## Mus musculus Krt20 Keratin, type I cytoskeletal 20

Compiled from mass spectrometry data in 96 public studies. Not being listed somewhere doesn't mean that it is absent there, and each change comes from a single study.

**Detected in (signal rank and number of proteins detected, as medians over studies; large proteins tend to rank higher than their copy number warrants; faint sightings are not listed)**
- colon epithelial cells	#24 of 5800 (4 studies, 21 to 35)
- intestinal epithelial cells	#31 of 7300 (1 study)
- colonic mucus	#19 of 1500 (1 study)
- colon epithelium (Mus musculus with Citrobacter rodentium)	#55 of 6300 (1 study)
- jejunum	#68 of 4500 (4 studies, 56 to 100)
- small intestine	#77 of 5200 (3 studies, 57 to 99)
- cecum	#73 of 4200 (1 study)
- proximal colon	#87 of 5900 (1 study)
- ileum	#45 of 1600 (3 studies, 41 to 92)
- hepatoma cells	#120 of 8600 (1 study)
- colon enterocytes	#52 of 1500 (1 study)
- ileum (Mus musculus with Schistosoma mansoni)	#44 of 1100 (1 study)
- small intestine epithelium	#89 of 4200 (2 studies, 11 to 170)
- intestinal villus	#47 of 1000 (1 study)
- intestine	#130 of 6000 (4 studies, 22 to 570)
- large intestine	#150 of 7300 (1 study)
- distal colon	#140 of 6000 (1 study)
- colon absorptive progenitor cells	#77 of 1600 (1 study)
- cecal submucosal edema	#110 of 2100 (1 study)
- gastric epithelial cells	#180 of 4400 (1 study)
- colon secretory progenitor cells	#97 of 1100 (1 study)
- AML12 cells	#220 of 4100 (3 studies, 130 to 480)
- intestinal crypts	#230 of 3800 (2 studies)
- colon	#250 of 3400 (11 studies, middle half 180 to 320)
- renal proximal tubule cells	#200 of 2000 (1 study)
- colon crypt stem cells	#180 of 1600 (1 study)
- colon (Mus musculus with Citrobacter rodentium)	#320 of 4700 (1 study)
- RIL-175 cells	#200 of 1900 (1 study)
- nucleus pulposus	#310 of 4300 (1 study)
- kidney medullary cells	#340 of 4200 (1 study)
- iKras PDAC cells	#390 of 5100 (1 study)
- hepatocellular carcinoma tumor	#180 of 1100 (1 study)
- urinary catheter (Mus musculus with Enterococcus faecalis)	#70 of 140 (1 study)
- fetal liver HSPCs	#420 of 3800 (1 study)
- pancreatic cancer cells	#710 of 7100 (1 study)
- intestinal organoids	#540 of 3600 (2 studies, 140 to 930)
- pancreatic cancer organoids	#690 of 5100 (1 study)
- cecal contents (microbial community with Mus musculus)	#450 of 1800 (1 study)
- pancreas	#970 of 7000 (3 studies, 840 to 4400)
- feces (microbial community with Mus musculus)	#280 of 530 (2 studies, 93 to 470)
- stomach	#1100 of 7700 (3 studies, 1100 to 1600)
- intestinal juice	#240 of 360 (1 study)
- Hepa 1-6 cells	#1300 of 6100 (2 studies, 560 to 2000)
- Paneth cells	#1200 of 4600 (1 study)
- intestinal smooth muscle	#580 of 960 (1 study)
- feces	#640 of 990 (1 study)
- lung adenocarcinoma cells	#1500 of 5500 (1 study)
- abscess interface (Mus musculus with Staphylococcus aureus)	#1100 of 2200 (1 study)
- Paneth cells (Mus musculus with Salmonella enterica)	#1700 of 4600 (1 study)
- cortical GFP-negative cells	#1600 of 3900 (2 studies, 1200 to 2100)
- mIMCD-3 cells	#2000 of 5100 (2 studies, 1600 to 2400)
- kidney	#2500 of 5700 (5 studies, 720 to 4600)
- glomerulus	#2400 of 5400 (2 studies, 970 to 3800)
- small cell lung cancer cells	#2800 of 5700 (1 study)
- thymus	#3900 of 8000 (1 study)

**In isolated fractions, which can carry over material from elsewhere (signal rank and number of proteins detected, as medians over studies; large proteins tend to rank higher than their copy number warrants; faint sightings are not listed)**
- intestine, integral membranes	#57 of 1900 (1 study)
- urinary bladder, integral membranes	#120 of 1800 (1 study)
- intestinal organoids, mitochondria	#290 of 2700 (1 study)
- pancreas, extracellular matrix-enriched fraction	#270 of 1200 (1 study)
- iKras PDAC cells, OOPS organic phase	#490 of 2600 (1 study)
- small intestinal epithelial cells, membranes	#830 of 6400 (1 study)
- 8661 pancreatic cancer cells, culture medium	#640 of 2600 (1 study)
- striatum, synaptosomes	#1800 of 7800 (1 study)

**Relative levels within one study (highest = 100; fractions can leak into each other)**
- intestinal villus 100, intestinal smooth muscle 9, intestinal crypt (Paneth cell-enriched) 3
- small intestine 100, large intestine 83, stomach 11

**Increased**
- epithelial Dhps deletion vs floxed control, both infected with Citrobacter rodentium — isolated colonic epithelial cells of mice — 1.8× (n=3)
- C. rodentium-attached vs non-attached cells, wild-type infection at 6 dpi — EpCAM+ colonic epithelial cells sorted from distal colon of C57BL/6 mice — 1.8× (n=3)
- C. rodentium-attached vs non-attached cells, CRM12 infection at 6 dpi — EpCAM+ colonic epithelial cells sorted from distal colon of C57BL/6 mice — 1.3× (n=3)
- differentiated enterocyte-like state (Wnt inhibition with IWP-2) vs crypt-like state (Wnt stimulation with CHIR99021) — mini-gut organoids grown from mouse Lgr5+ intestinal stem cells in Matrigel — 4.9× (n=3)
- differentiated (Wnt inhibition, IWP-2) vs crypt-like (Wnt stimulation, CHIR99021) — mini-gut organoids grown in Matrigel from mouse Lgr5+ intestinal stem cells — 4.9× (n=3)
- 4-OHT-induced Cdk8 deletion (Cdk8/19 knockout) vs ethanol vehicle — small intestinal organoids from VillinCreER T2 Cdk8 flox/flox Cdk19 knockout mice — 2.4× (n=3)
- unilateral ureteral obstruction vs sham operation — kidney of adult mice — quantified only in UUO (n=5)
- sepsis-associated acute kidney injury vs sepsis without kidney injury, both 24 h after LPS — kidney of adult male C57BL/6 mice — 5.9× (n=6)
- ischemia-reperfusion injury vs sham, both on control diet — kidney of male mice — 20× (n=3)
- ischemia-reperfusion injury vs sham, both on methionine-deprived diet — kidney of male mice — 14× (n=3)
- cerulein-induced acute pancreatitis vs sham — pancreas of mice — 2.8× (n=6)
- dietary restriction vs ad libitum feeding — small intestinal crypts of young mice — 1.5× (n=4)

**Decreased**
- DSS colitis day 10 vs healthy — decellularized extracellular matrix of colon from mice — 1.6× (n=5)
- ZNG1 mutant vs wild type, both with Beng50 — cultured mouse cells with mutant ZNG1 vs cultured mouse cells with wild-type ZNG1 — 4× (n=4)
- methionine-deprived diet vs control diet, both after ischemia-reperfusion injury — kidney of male mice — 2.4× (n=3)

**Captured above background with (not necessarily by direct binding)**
- Advillin-Cre TurboID vs Cre-negative control, both given biotin water — streptavidin pull-downs from plantar paw skin of adult mice fed biotin water — quantified only in TurboID peripheral terminals (n=9)

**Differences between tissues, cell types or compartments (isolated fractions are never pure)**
- cTECs vs mTECs — Mus musculus — 3.6× lower (n=3)
- distal vs proximal colon epithelium — Mus musculus — 2.6× lower (n=4)
- crypt region (Paneth cell-enriched) vs villi — laser-capture microdissected regions of mouse small intestine — 35× lower (n=3)
- villi vs crypts, both pair-fed — Mus musculus — 6.8× higher (n=7)
- kidney vs liver, ZT4 — Mus musculus nuclear extract — 2.4× higher (n=3)
- kidney vs liver, ZT7 — Mus musculus nuclear extract — 3.9× higher (n=3)
- kidney vs liver, ZT10 — Mus musculus nuclear extract — 1.9× higher (n=3)
- Lgr5-high cells vs Lgr5-low cells — Mus musculus — 5.7× lower (n=12)
- epithelial cell-enriched fraction vs whole jejunum tissue — Mus musculus — 3.4× higher (n=9)